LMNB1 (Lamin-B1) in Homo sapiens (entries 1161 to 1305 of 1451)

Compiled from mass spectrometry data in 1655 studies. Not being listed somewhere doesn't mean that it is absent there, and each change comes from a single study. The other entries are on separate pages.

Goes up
* COVID-19 patients vs healthy controls [high-abundance-protein-depleted serum from adult humans]: 1.5x (n=7)
* CHIR99021 plus IFN-gamma vs untreated [concentrated conditioned medium of human bone marrow-derived multipotent stromal cells cultured in serum-free medium]: 1.5x (n=4)
* CHIR99021 plus IFN-gamma vs IFN-gamma alone [concentrated conditioned medium of human bone marrow-derived multipotent stromal cells cultured in serum-free medium]: 1.9x (n=4)
* c9+FTLD-TDP vs healthy control [brain tissue from human donors]: 1.7x (n=10)
* 3D culture vs 2D culture [human C3A hepatocellular carcinoma cells]: 1.6x (n=3)
* development group (neonates and infants) vs children and adults [brain microvessels isolated from post-mortem human cortex]: 3.5x (n=10)
* day 25 vs day 0 of differentiation [human cerebral organoids derived from stem cells]: 2x (n=4)
* day 43 vs day 0 of differentiation [human cerebral organoids derived from stem cells]: 1.5x (n=4)
* subarachnoid hemorrhage vs control [cerebrospinal fluid from human patients]: 2.2x (n=4)
* colon tumour vs non-tumour mucosa [extracellular vesicles isolated from the interstitium of human colon tissue]: 1.8x (n=10)
* embryoid bodies vs iPSCs [embryoid bodies differentiated from human hi12 iPSCs vs human hi12 induced pluripotent stem cells]: 1.3x (n=3)
* neoplastic parenchyma vs histologically healthy acinar parenchyma [microdissected parenchymal regions of pancreas from pancreatic ductal adenocarcinoma patients]: 1.5x (n=9)
* STIL vs FOXJ1-negative epithelium [laser-microdissected epithelial cells from human fallopian tube lesions and high-grade serous carcinoma]: 1.7x (n=8)
* filaggrin shRNA knockdown vs scrambled shRNA control [human HaCaT keratinocyte cells transduced with lentiviral shRNA]: 1.7x (n=4)
* MRPS31 knockout vs wild type [human HEK293 cells]: 1.7x (n=4)
* YME1L siRNA vs control siRNA, in wild type [mitochondria isolated from human HEK293 cells]: 1.7x (n=3)
* chronic heat stress 39 °C for 1 day vs 37 °C, wild type [human HEK293T cells]: 1.7x (n=3)
* MLN4924 vs DMSO in complete medium [human HEK293T cells]: 1.7x (n=4)
* venetoclax-azacitidine resistant subline vs parental [human HL-60 acute myeloid leukemia cells]: 1.7x (n=4)
* day 7 vs day 0 of differentiation [human imBMEP-A immortalized bone marrow erythroid progenitor cells]: 2.2x (n=8)
* day 6 vs day 0 of neuronal differentiation [H9 human embryonic stem cells differentiating into induced neurons by NGN2 induction]: 1.6x (n=2)
* day 8 vs day 0 of neuronal differentiation [H9 human embryonic stem cells differentiating into induced neurons by NGN2 induction]: 1.6x (n=2)
* day 10 vs day 0 of neuronal differentiation [H9 human embryonic stem cells differentiating into induced neurons by NGN2 induction]: 1.7x (n=2)
* day 12 vs day 0 of neuronal differentiation [H9 human embryonic stem cells differentiating into induced neurons by NGN2 induction]: 1.8x (n=2)
* iPSC 201B7 vs parental dermal fibroblasts [human induced pluripotent stem cells 201B7 vs human dermal fibroblasts HDF1388 in culture]: 1.7x (n=3)
* aneurysm tissue without thrombus vs control aorta [infrarenal abdominal aorta tissue from human adults]: 25x (n=5)
* JC polyomavirus infection (day 14) vs mock infection [small extracellular vesicles from the supernatant of human iPSC-derived astrocytes]: 2.3x (n=4)
* JC polyomavirus infection (day 21) vs mock infection [small extracellular vesicles from the supernatant of human iPSC-derived astrocytes]: 4.3x (n=4)
* JC polyomavirus infection (day 28) vs mock infection [small extracellular vesicles from the supernatant of human iPSC-derived astrocytes]: 5x (n=4)
* TNFα and IL-1β stimulation (14 days) vs unstimulated [small extracellular vesicles from the supernatant of human iPSC-derived astrocytes]: 3.2x (n=5)
* day 7 of neuronal differentiation vs undifferentiated iPSCs [human KOLF2.1J iPSCs differentiated into neurons in culture]: 1.7x (n=5)
* day 5 vs day 0 of doxycycline-induced NGN3 differentiation [human NGN3-inducible iPSC-derived neurons (NGN3m line) differentiated in culture]: 1.9x (n=3)
* day 5 vs day 3 of doxycycline-induced NGN3 differentiation [human NGN3-inducible iPSC-derived neurons (NGN3m line) differentiated in culture]: 1.7x (n=3)
* day 4 of differentiation vs day 0 iPSCs [human Ff-I01 iPSCs differentiated into hepatocyte-like cells in 2D culture]: 1.5x (n=2)
* day 7 of differentiation vs day 0 iPSCs [human Ff-I01 iPSCs differentiated into hepatocyte-like cells in 2D culture]: 2.7x (n=3)
* day 9 of differentiation vs day 0 iPSCs [human Ff-I01 iPSCs differentiated into hepatocyte-like cells in 2D culture]: 1.9x (n=3)
* day 11 of differentiation vs day 0 iPSCs [human Ff-I01 iPSCs differentiated into hepatocyte-like cells in 2D culture]: 1.6x (n=3)
* activation for 6 h vs unstimulated [human Jurkat T cells]: 1.6x (n=3)
* PMA vs untreated, in SNORD91A-inactivated cells [human K562 cells with SNORD91A gene inactivated]: 1.6x (n=4)
* 10-fold excess cysteine vs complete medium (24 h) [human K562 cells]: 1.6x (n=4)
* polyomavirus BK nephropathy vs stable graft function control [formalin-fixed paraffin-embedded kidney transplant biopsies from patients]: 6.5x (n=5, technical repeats)
* hepatocellular carcinoma tumor vs adjacent non-tumor tissue [liver tissue from patients with hepatocellular carcinoma]: 2x (n=124)
* hepatocellular carcinoma tumor vs matched adjacent non-tumor tissue [liver tissue of hepatocellular carcinoma patients]: 1.6x (n=8)
* lymphocyte-rich hepatocellular carcinoma vs adjacent normal tissue [formalin-fixed paraffin-embedded liver tissue from patients with hepatocellular carcinoma]: 2x (n=13)
* hepatocellular carcinoma tumor vs adjacent non-tumorous liver [immune cell-depleted cell pellets (tumor, hepatocyte and stromal cells) from liver tissue of patients with hepatocellular carcinoma]: 1.6x (n=29)
* severe alcohol-related hepatitis vs healthy liver [RIPA-soluble protein fraction of human liver tissue]: 1.6x (n=11)
* MALAT1 knockdown vs negative control [human LM3 hepatocellular carcinoma cells]: 1.6x (n=3)
* wild-type COX4I1 cDNA vs empty vector [mitochondria isolated from COX4I1-knockout human MOLM-13 leukemia cells]: 1.9x (n=3)
* 100 nM crenolanib vs DMSO control [extracellular vesicles secreted by human MOLM-14 acute myeloid leukemia cells]: 1.5x (n=3)
* 10 nM crenolanib plus 50 nM HPI-1 vs DMSO control [extracellular vesicles secreted by human MOLM-14 acute myeloid leukemia cells]: 1.3x (n=3)
* M1 polarization (LPS + IFN-gamma) vs M2 polarization (IL-4 + IL-13) [in vitro polarized macrophages derived from blood monocytes of healthy donors]: 2x (n=3)
* neural progenitor cells vs pluripotent stem cells [neural progenitor cells differentiated from human induced pluripotent stem cells vs human induced pluripotent stem cells]: 2.4x (n=6)
* day 21 neural stem cells vs day 0 iPSCs [3D neural stem cell spheroids derived from human SBAD2 iPSCs by neural induction vs human SBAD2 induced pluripotent stem cells]: 2x (n=5)
* pancreatoblastoma vs normal [formalin-fixed paraffin-embedded pancreas tissue from people]: 1.6x (n=9)
* 10 µM TBBPA vs DMSO (8 days) [in vitro differentiated human SGBS adipocytes]: 1.8x (n=4)
* lesional vs normally looking skin of psoriasis patients [skin biopsies of human volunteers and psoriasis patients]: 1.7x (n=5)
* 2 days after wounding vs 1 day after wounding [full-thickness skin biopsies from leg wounds of healthy older adults]: 1.3x (n=14)
* leiomyosarcoma vs undifferentiated pleomorphic sarcoma [formalin-fixed paraffin-embedded soft tissue sarcoma tumours from patients]: 1.6x (n=10)
* synovial sarcoma vs undifferentiated pleomorphic sarcoma [formalin-fixed paraffin-embedded soft tissue sarcoma tumours from patients]: 1.6x (n=8)
* elexacaftor/tezacaftor/ivacaftor therapy (3 months) vs before therapy, in cystic fibrosis [sputum of adults and adolescents]: 1.5x (n=33)
* 4 days vs 0 min of differentiation [human pluripotent stem cells differentiating into cerebral organoids]: 1.5x (n=4)
* 8 days vs 0 min of differentiation [human pluripotent stem cells differentiating into cerebral organoids]: 1.7x (n=4)
* oxaliplatin vs untreated, both with scramble siRNA [human SW620 colorectal cancer cells]: 1.5x (n=3)
* oxaliplatin vs untreated, both with OGT knockdown [human SW620 colorectal cancer cells]: 1.6x (n=3)
* semantic dementia vs non-demented controls [laser-microdissected grey matter of temporal cortex from human post-mortem brain]: 1.6x (n=22)
* TNF plus cycloheximide (24 h) vs before treatment [culture supernatant of human THP-1 cells]: 1.9x (n=4)
* lytic reactivation vs latent, both UV-crosslinked [XRNAX interphase extracts from KSHV-infected human TREx-BCBL1-RTA cells]: 11x (n=2)
* TNF plus Smac mimetic plus IDN-6556 (7 h) vs untreated [culture supernatant of human U937 cells]: 2.1x (n=4)
* fibroid vs myometrium [uterine fibroid tissue from women undergoing surgery vs uterine myometrium tissue from women undergoing surgery for uterine fibroids]: 1.4x (n=39)

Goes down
* actinomycin D + nutlin-3a vs untreated [human A549 lung carcinoma cells (lysate)]: 4.8x (n=3)
* bleomycin (60 ug/mL, 72 h) vs DMSO control [human A549 lung adenocarcinoma cells]: 1.7x (n=5)
* EBV infection (2 days) vs uninfected [primary B cells isolated from human peripheral blood and cultured]: 1.7x (n=3)
* EBV infection (4 days) vs uninfected [primary B cells isolated from human peripheral blood and cultured]: 2.4x (n=3)
* EBV infection (7 days) vs uninfected [primary B cells isolated from human peripheral blood and cultured]: 2.2x (n=3)
* EBV infection (14 days) vs uninfected [primary B cells isolated from human peripheral blood and cultured]: 2.2x (n=3)
* EBV infection (28 days) vs uninfected [primary B cells isolated from human peripheral blood and cultured]: 2.3x (n=3)
* 96 h after BCR stimulation vs before stimulation [primary chronic lymphocytic leukemia B cells from peripheral blood of patients, cultured ex vivo]: 1.8x (n=6)
* neurons vs neural progenitor cells [cortical neurons differentiated from human induced pluripotent stem cells vs neural progenitor cells differentiated from human induced pluripotent stem cells]: 1.7x (n=6)
* cortical organoids (BrainPhys medium) vs undifferentiated iPSCs [10-week cortical organoids differentiated from human induced pluripotent stem cells vs human induced pluripotent stem cells (UCLiOO017-A-1 line)]: 2x (n=3)
* 30 days of differentiation vs undifferentiated stem cells [human neocortex-derived neuroepithelial stem cell cultures]: 1.5x (n=3)
* 60 days of differentiation vs undifferentiated stem cells [human neocortex-derived neuroepithelial stem cell cultures]: 2.5x (n=3)
* 90 days of differentiation vs undifferentiated stem cells [human neocortex-derived neuroepithelial stem cell cultures]: 2.7x (n=3)
* 120 days of differentiation vs undifferentiated stem cells [human neocortex-derived neuroepithelial stem cell cultures]: 3.7x (n=2)
* rosiglitazone vs solvent control [adipocytes differentiated in culture from stromal vascular fraction cells of human subcutaneous adipose tissue]: 1.9x (n=7)
* toxic epidermal necrolysis vs healthy skin [pan-cytokeratin-positive keratinocytes laser-microdissected from FFPE skin biopsies of people]: 1.6x (n=5)
* YRDC knockdown vs control knockdown, both in high threonine medium [human GSC456 glioblastoma stem cells]: 1.4x (n=4)
* gefitinib-resistant HCC827/GR vs parental HCC827 [human HCC827 lung adenocarcinoma cells]: 1.9x (n=3)
* Httex1 72Q vs Httex1 16Q [urea-soluble insoluble fraction of human HEK293 cells transfected with huntingtin exon 1 constructs]: 2.5x (n=3)
* Httex1 72Q-GFP vs GFP alone [urea-soluble insoluble fraction of human HEK293 cells transfected with huntingtin exon 1 constructs]: 1.8x (n=3)
* TSPAN3 overexpression vs CD63 overexpression [extracellular vesicles from human HEK-293T cells]: 1.5x (n=3)
* day 12 of hepatogenic differentiation vs day 0 undifferentiated [human induced pluripotent stem cells undergoing hepatogenic differentiation]: 2.3x (n=4)
* day 12 of HC3X differentiation vs day 0 undifferentiated [human induced pluripotent stem cells undergoing hepatogenic differentiation]: 2.8x (n=4)
* day 20 of HC3X differentiation vs day 0 undifferentiated [human induced pluripotent stem cells undergoing hepatogenic differentiation]: 3.4x (n=4)
* ionizing radiation-induced senescence vs proliferating cells [human hTERT RPE-1 retinal pigment epithelial cells]: 4.9x (n=4)
* replicative senescent vs proliferative, both ATP-supplemented [NP-40-insoluble fraction of human IMR90 lung fibroblasts]: 1.6x (n=4)
* replicative senescent vs proliferative [NP-40-soluble fraction of human IMR90 lung fibroblasts]: 1.9x (n=4)
* replicative senescent vs proliferative, both ATP-supplemented [NP-40-soluble fraction of human IMR90 lung fibroblasts]: 1.9x (n=4)
* replicative senescent vs proliferative [total lysate of human IMR90 lung fibroblasts]: 1.5x (n=4)
* Inflachromene (5 days) vs untreated [proliferative early-passage human IMR90 lung fibroblasts]: 2.5x (n=3)
* induced hepatocytes vs iPSCs, both control [induced hepatocytes differentiated from human iPSCs in culture vs human induced pluripotent stem cells]: 2.3x (n=5)
* 9 days of differentiation vs undifferentiated iPSCs [human iPSC-derived NGN2-induced glial-free excitatory neurons (igNeurons) differentiated from iPSCs]: 2x (n=3)
* day 40 neurons vs undifferentiated iPSCs [human iPSC-derived NGN2-induced glial-free excitatory neurons (igNeurons) differentiated from iPSCs]: 7.8x (n=3)
* iPSC-derived endothelial cells (day 21) vs undifferentiated iPSCs [human iPSC-derived endothelial cells vs human induced pluripotent stem cells]: 2.7x (n=3)
* day 21 of differentiation vs day 0 iPSCs [human Ff-I01 iPSCs differentiated into hepatocyte-like cells in 2D culture]: 2x (n=3)
* erdafitinib-resistant vs parental [human JMSU1 bladder cancer cells]: 1.6x (n=3)
* ATP6V1E1 knockdown vs non-targeting control [lysosomes isolated by Lyso-IP from human K562 CRISPRi cells (total lysosomal extract)]: 1.4x (n=3)
* imatinib-resistant ImR vs parental K562, both drug-free [human K562 chronic myeloid leukemia cells and their imatinib-resistant derivative ImR]: 1.4x (n=4)
* RUNX1 depletion vs control [RNA-crosslinked protein interphase (OOPS) from human KU812 cells]: 1.8x (n=3)
* hepatocellular carcinoma vs intrahepatic cholangiocarcinoma on normal liver [fresh-frozen tumour tissue from patients with liver or bile duct cancers]: 2.1x (n=6)
* severe alcohol-related hepatitis vs healthy liver [RIPA-insoluble protein fraction of human liver tissue]: 1.7x (n=11)
* LNCaP prostate cancer cells vs benign RWPE-1 cells, both in MEM [human LNCaP prostate cancer cells vs human RWPE-1 benign prostate epithelial cells]: 1.8x (n=3)
* 10 nM R1881 vs ethanol vehicle [human LNCaP cells grown in charcoal-stripped serum medium]: 1.8x (n=3)
* fibrotic uninvolved airways vs non-fibrotic control airways [airway cells laser-microdissected from human lung tissue sections]: 1.6x (n=6)
* fibrotic honeycomb airways vs non-fibrotic control airways [airway cells laser-microdissected from human lung tissue sections]: 2.4x (n=6)
* M1 macrophages vs monocytes [monocyte-derived myeloid cells from healthy human blood donors vs monocytes from healthy human blood donors]: 4x (n=3)
* M2 macrophages vs monocytes [monocyte-derived myeloid cells from healthy human blood donors vs monocytes from healthy human blood donors]: 5.4x (n=3)
* fixed for 24 h (1) vs fresh [single human MDA cells]: 1.5x (n=19)
* palbociclib (7 days) vs DMSO, in serum-containing medium [human MDA-MB-231 breast cancer cells]: 3x (n=2)
* palbociclib (7 days) vs DMSO, serum-free medium for the last 24 h [human MDA-MB-231 breast cancer cells]: 2.8x (n=3)
* palbociclib (7 days) vs DMSO [serum-free culture medium of human MDA-MB-231 breast cancer cells]: 1.4x (n=3)
* formalin-fixed paraffin-embedded vs fresh frozen preservation [WHO grade I meningioma tumour tissue from patients]: 2.3x (n=8)
* COX4I1 sgRNA vs control sgRNA [mitochondria isolated from human MOLM-13 Cas9-expressing leukemia cells]: 1.3x (n=3)
* BCL2 inhibitor (72 h) vs DMSO [human high-grade serous ovarian cancer cells]: 1.7x (n=3)
* day 59 duct-like organoids vs day 13 pancreatic progenitors [pancreatic cells differentiated in vitro from human embryonic stem cell line HUES8]: 1.6x (n=3)
* PC3 prostate cancer cells vs benign RWPE-1 cells, both in MEM [human PC3 prostate cancer cells vs human RWPE-1 benign prostate epithelial cells]: 1.9x (n=3)
* day 18 vs day 0 of neuronal induction, 2D culture [human ReNcell neural stem cells differentiated into neurons]: 1.9x (n=2)
* day 18 vs day 0 of neuronal induction, 3D culture [human ReNcell neural stem cells differentiated into neurons]: 1.5x (n=2)
* HFrEF with right ventricular dysfunction vs non-failing donor hearts [right ventricular myocardium of human hearts]: 2.1x (n=10)
* palbociclib 6 days vs 2 days [human RPE1 cells arrested in G1 with palbociclib]: 1.5x (n=3)
* palbociclib alone (enlarged) vs palbociclib plus Torin1 for 6 days [human RPE1 cells arrested in G1 with palbociclib]: 2x (n=3)
* enlarged cells vs contact-inhibited cells, both in palbociclib for 6 days [human RPE1 cells arrested in G1 with palbociclib]: 1.8x (n=3)
* 1 month after non-surgical periodontal treatment vs before treatment [saliva of adults with stage III grade C periodontitis]: 2.8x (n=10)
* 6 months after non-surgical periodontal treatment vs before treatment [saliva of adults with stage III grade C periodontitis]: 2.5x (n=10)
* differentiation for 10 days vs undifferentiated, wild type [human SH-SY5Y neuroblastoma cells]: 2x (n=3)
* MZ1-resistant vs parental [human SUM159 breast cancer cells]: 1.8x (n=4)
* chronic vs acute stimulation at day 6 [in vitro stimulated primary human T cells]: 3.4x (n=3)
* chronic vs acute stimulation at day 8 [in vitro stimulated primary human T cells]: 3.2x (n=3)
* day 90 vs day 60 [intact dorsal forebrain-enriched telencephalic organoids grown from human H9 embryonic stem cells]: 1.3x (n=3)
* TBXT-inhibiting DARPin D4 vs control DARPin E3_5, both with non-targeting sgRNA [human UM-Chor1 chordoma cells expressing Cas9]: 2.6x (n=3)
* TBXT-inhibiting DARPin D4 vs control DARPin E3_5, both with IGFBP3 knockout [human UM-Chor1 chordoma cells expressing Cas9]: 3.9x (n=3)
* osteoblastic vs osteolytic prostate cancer bone metastasis [decalcified lumbar vertebral cancellous bone from human cadavers]: 1.4x (n=14)
* etoposide-resistant WERI-ETOR vs parental WERI-RB1 [human WERI-RB1 retinoblastoma cells]: 1.7x (n=5)
* aging vs control [human WI-38 fibroblast cells]: 4.9x

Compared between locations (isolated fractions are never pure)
* embryonal carcinoma cells vs foreskin fibroblasts [Homo sapiens]: 3.2x higher (n=3)
* late vs early endosomes, infected without amphotericin B [Homo sapiens A549 cells]: 2x higher (n=3)